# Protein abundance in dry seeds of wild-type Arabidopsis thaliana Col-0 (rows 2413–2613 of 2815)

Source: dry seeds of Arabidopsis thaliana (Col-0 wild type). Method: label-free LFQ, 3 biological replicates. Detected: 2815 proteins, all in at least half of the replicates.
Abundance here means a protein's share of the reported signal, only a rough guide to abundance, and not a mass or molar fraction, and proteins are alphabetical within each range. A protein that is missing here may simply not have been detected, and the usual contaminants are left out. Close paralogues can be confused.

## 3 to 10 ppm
4CLL4 (OPC-6:CoA ligase); 4CLL7 (4-coumarate--CoA ligase-like 7); 5FCL (5-formyltetrahydrofolate cyclo-ligase, mitochondrial); AARE (Acylamino-acid-releasing enzyme); ABCB25 (ABC transporter B family member 25, mitochondrial); ACBP5 (Acyl-CoA-binding domain-containing protein 5); AIP1-2 (Actin-interacting protein 1-2); ALDH10A9 (Aminoaldehyde dehydrogenase ALDH10A9, peroxisomal); AMC4 (Metacaspase-4); AMPD (AMP deaminase); AP1M2 (AP-1 complex subunit mu-2); At1g05720 (Selenoprotein F); At1g15060 (Alpha/beta hydrolase family protein); At1g20970 (Calponin-like domain protein); At1g21400 (2-oxoisovalerate dehydrogenase subunit alpha 1, mitochondrial); At1g22800 (Putative methyltransferase At1g22800, mitochondrial); At1g23750 (F5O8.30 protein); AT1G25211.1; At1g26160 (5'-deoxynucleotidase); At1g48090 (Calcium-dependent lipid-binding family protein); At1g48840 (Heat-inducible transcription repressor (DUF639)); At1g54220 (Dihydrolipoyllysine-residue acetyltransferase component 3 of pyruvate dehydrogenase complex, mitochondrial); At1g61730 (Probable transcription factor At1g61730).
At1g64390/At4g11050 (Endoglucanase 6); At1g73180 (Eukaryotic translation initiation factor 2A); At2g03780 (At2g03780); AT2G04280.1 (At2g04280); At2g05830 (Methylthioribose-1-phosphate isomerase); At2g30620 (Histone H1.2); AT2G34560 (conserved in ciliated species and in the land plants 1); At2g34670 (Benzoyl-CoA reductase subunit C, putative (DUF630 and DUF632)); At2g34970 (Translation initiation factor eIF2B subunit epsilon); At2g40730 (cytoplasmic tRNA export protein); At2g40800 ((thale cress) hypothetical protein); At2g40980 (At2g40980); At2g44920 (Thylakoid lumenal 15 kDa protein 1, chloroplastic); AT2G47960.1; At3g02900 (Low-density receptor-like protein); At3g04490 (Exportin-4); At3g05500 (REF/SRPP-like protein At3g05500); At3g07170 (AT3G07170 protein); AT3G07750.2; At3g08840 (D-alanine-D-alanine ligase family); At3g15980 (Coatomer subunit beta'-3); At3g18270 (cytochrome P450, family 77, subfamily A, polypeptide 5 pseudogene); At3g18940 (Uncharacterized protein At3g18940).
At3g21600 (Senescence/dehydration-associated protein-like protein); At3g23600 (Dienelactone hydrolase domain-containing protein); At3g25680 (SLH domain protein); At3g28720 ((thale cress) hypothetical protein); At3g47630 (Phosphatidate cytidylyltransferase, mitochondrial); At3g58140 (Phenylalanine--tRNA ligase, chloroplastic/mitochondrial); At3g62240 (Putative zinc-finger protein); At4g08520 (Coatomer subunit zeta-3); At4g12230 (Maspardin); AT4G16060.1; AT4G17720.1; At4g18810 (NAD(P)-binding Rossmann-fold superfamily protein); At4g22290 ((thale cress) hypothetical protein); At4g23560/At4g09740 (Endoglucanase 20); AT4G30480.2 (tetratricopeptide repeat 1); At4g32610 (Copper ion binding protein); At4g34215 (Probable carbohydrate esterase At4g34215); At4g39860 (DUF4057 domain-containing protein); At5g02280 (Trafficking protein particle complex subunit); At5g04000 (Uncharacterized protein F8F6_210); AT5G05520.1; AT5G10330.7 (EMBRYO DEFECTIVE 2196,HISTIDINOL PHOSPHATE AMINOTRANSFERASE 1,HISTIDINE BIOSYNTHESIS 6A,histidinol phosphate aminotransferase 1); At5g10780 (ER membrane protein complex subunit 4).
At5g15870 (glucan endo-1,3-beta-D-glucosidase); At5g23575 (Uncharacterized protein At5g23575); At5g25070 (Neurofilament light protein); AT5G35430.1; AT5G36790.3; At5g48020 (2-oxoglutarate (2OG) and Fe(II)-dependent oxygenase superfamily protein); At5g52190 (At5g52190); ATL6 (E3 ubiquitin-protein ligase ATL6); AXL1 (NEDD8-activating enzyme E1 regulatory subunit AXL); BAM1 (Beta-amylase 1, chloroplastic); BFRUCT3 (Acid beta-fructofuranosidase 3, vacuolar); BOLA1 (Protein BOLA1, chloroplastic); BOU (Mitochondrial carnitine/acylcarnitine carrier-like protein); C50 (Chaperone protein dnaJ 50); CAR7 (Protein C2-DOMAIN ABA-RELATED 7); CBC1/STY13 (Serine/threonine-protein kinase 54); CLMP1 (Protein CLMP1); CURT1C (Protein CURVATURE THYLAKOID 1C, chloroplastic); CXE5 (Probable carboxylesterase 5); CXE8 (Probable carboxylesterase 8); CYP71 (Peptidyl-prolyl cis-trans isomerase CYP71); CYP714A1 (Cytochrome P450 714A1); CYP74A (Allene oxide synthase, chloroplastic).
CYSD2 (Bifunctional L-3-cyanoalanine synthase/cysteine synthase D2); DAAT (D-amino-acid transaminase, chloroplastic); DEX1 (Protein DEFECTIVE IN EXINE FORMATION 1); DHNAT1 (1,4-dihydroxy-2-naphthoyl-CoA thioesterase 1); DIT1 (Dicarboxylate transporter 1, chloroplastic); DPMS1 (Dolichol-phosphate mannosyltransferase subunit 1); DSK2B (Ubiquitin domain-containing protein DSK2b); DXR (1-deoxy-D-xylulose 5-phosphate reductoisomerase, chloroplastic); ECR1 (NEDD8-activating enzyme E1 catalytic subunit); ECT2 (YTH domain-containing protein ECT2); EGY2 (Probable zinc metalloprotease EGY2, chloroplastic); EIF(ISO)4G2 (Eukaryotic translation initiation factor isoform 4G-2); ERD10 (Dehydrin ERD10); ERD14 (Dehydrin ERD14); EXA1 (Protein ESSENTIAL FOR POTEXVIRUS ACCUMULATION 1); EXO84B (Exocyst complex component EXO84B); FIP37 (FKBP12-interacting protein of 37 kDa); FLA18/FLA17 (Fasciclin-like arabinogalactan protein 18); FLN2 (Fructokinase-like 2, chloroplastic); G6PD2/G6PD3 (Glucose-6-phosphate 1-dehydrogenase 2, chloroplastic); GCL1 (LanC-like protein GCL1); GCL2 (LanC-like protein GCL2); GDPD5 (Glycerophosphodiester phosphodiesterase GDPD5).
GET3D (ATPase GET3D, chloroplastic); GGP3 (Gamma-glutamyl peptidase 3); gpmA1 (2,3-bisphosphoglycerate-dependent phosphoglycerate mutase 1); GSL-OH (Probable 2-oxoacid dependent dioxygenase); GSTL3 (Glutathione S-transferase L3); HSP17.4B (17.4 kDa class III heat shock protein); HST1 (Protein HASTY 1); IPP1 (Isopentenyl-diphosphate Delta-isomerase I, chloroplastic); JAL35 (Jacalin-related lectin 35); KING1 (SNF1-related protein kinase regulatory subunit gamma-1); KPHMT1 (3-methyl-2-oxobutanoate hydroxymethyltransferase 1, mitochondrial); LCB1 (Long chain base biosynthesis protein 1); LHCA1 (Chlorophyll a-b binding protein 6, chloroplastic); LIG1 (DNA ligase 1); LPP3 (Putative lipid phosphate phosphatase 3, chloroplastic); LSM5 (Sm-like protein LSM5); MAMYB (Transcription factor MAMYB); MAP65-1 (65-kDa microtubule-associated protein 1); MES4 (Methylesterase 4); MIC10 (MICOS complex subunit MIC10); MON1 (Vacuolar fusion protein MON1 homolog); NAA10 (N-terminal acetyltransferase A complex catalytic subunit NAA10); NAP1;3 (Nucleosome assembly protein 1;3).
NDB1 (External alternative NAD(P)H-ubiquinone oxidoreductase B1, mitochondrial); NUCL1 (Nucleolin 1); NUDT19 (Nudix hydrolase 19, chloroplastic); NUDT26 (Nudix hydrolase 26, chloroplastic); NUP98A (Nuclear pore complex protein NUP98A); OEP64 (Outer envelope protein 64, chloroplastic); OFUT15 (O-fucosyltransferase 15); OMT1 (Flavone 3'-O-methyltransferase 1); OSCA2.5 (Hyperosmolality-gated Ca2+ permeable channel 2.5); OVA2 (Isoleucine--tRNA ligase, chloroplastic/mitochondrial); P58IPK (DnaJ protein P58IPK homolog); PAB4/PAB3 (Polyadenylate-binding protein 4); PAL4 (Phenylalanine ammonia-lyase 4); PBC2/PBC1 (Proteasome subunit beta type-3-B); PDC1 (Pyruvate decarboxylase 1); PDS5C (Sister chromatid cohesion protein PDS5 homolog C); PEPR1 (Leucine-rich repeat receptor-like protein kinase PEPR1); PFP-BETA1 (Pyrophosphate--fructose 6-phosphate 1-phosphotransferase subunit beta 1); PK (Pyridoxal kinase); PME51 (Probable pectinesterase/pectinesterase inhibitor 51); PME59 (Probable pectinesterase/pectinesterase inhibitor 59); PMRT15 (Protein arginine N-methyltransferase 1.5); PP2AA1 (Serine/threonine-protein phosphatase 2A 65 kDa regulatory subunit A alpha isoform).
PPCS1/PPCS2 (Phosphopantothenate--cysteine ligase 1); PRL1 (Protein pleiotropic regulatory locus 1); PSD3/PSD2 (Phosphatidylserine decarboxylase proenzyme 3); PUR5 (Phosphoribosylformylglycinamidine cyclo-ligase, chloroplastic); PVA13 (Vesicle-associated protein 1-3); PYR4 (Dihydroorotase, mitochondrial); RAD23B (Ubiquitin receptor RAD23b); RANGAP2 (RAN GTPase-activating protein 2); RFS4 (Probable galactinol--sucrose galactosyltransferase 4); RGP2 (UDP-arabinopyranose mutase 2); RH53 (DEAD-box ATP-dependent RNA helicase 53, mitochondrial); RHD3 (Protein ROOT HAIR DEFECTIVE 3); RLP29 (Receptor like protein 29); RP2 (Pyruvate, phosphate dikinase regulatory protein 2); rpl14 (Large ribosomal subunit protein uL14c); rpl2-A (Large ribosomal subunit protein uL2cz/uL2cy); RPL31 (Large ribosomal subunit protein bL31c); SAD2 (Importin beta-like SAD2); SCD2 (Coiled-coil domain-containing protein SCD2); SDP6 (Glycerol-3-phosphate dehydrogenase SDP6, mitochondrial); SEC23B (Protein transport protein SEC23 B); SEC23D (Protein transport protein SEC23 D); SEC24A (Protein transport protein SEC24 A).
SEC6 (Exocyst complex component SEC6); SPP3B (Probable sucrose-phosphatase 3b); STA1 (Protein STABILIZED1); STR10 (Rhodanese-like domain-containing protein 10); SYP22 (Syntaxin-22); TNO1 (Trans-Golgi network-localized SYP41-interacting protein 1); TZF4 (Zinc finger CCCH domain-containing protein 2); UGE5 (UDP-glucose 4-epimerase 5); VAMP714 (Vesicle-associated membrane protein 714); VHA-F (V-type proton ATPase subunit F); VIP1 (Transcription factor VIP1); VLN2 (Villin-2); VPS33 (Vacuolar protein-sorting-associated protein 33 homolog); VPS9A (Vacuolar protein sorting-associated protein 9A); WRKY1 (WRKY transcription factor 1); WRKY3 (Probable WRKY transcription factor 3); XI-1 (Myosin-5).